Pseudomonas aeruginosa PA14_21130 (Putative outer membrane lipoprotein) [A0A0H2ZE45]

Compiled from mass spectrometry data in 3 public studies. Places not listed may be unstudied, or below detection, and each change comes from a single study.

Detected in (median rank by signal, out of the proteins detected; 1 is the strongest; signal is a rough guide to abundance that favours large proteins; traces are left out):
pellicle biofilm; no. 860 of 1800 (1 study)
cultured cells; no. 1900 of 4400 (1 study)

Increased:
Pseudomonas aeruginosa PA14 liquid cultures | 6 h vs 1 h of growth | 2.1× (n=4)
Pseudomonas aeruginosa PA14 liquid cultures | 10 h vs 1 h of growth | 1.7× (n=4)

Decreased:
Pseudomonas aeruginosa UCBPP-PA14 cells in MOPS minimal medium | nutrient-replete growth vs 48 h nitrogen starvation | 2.5× (n=4)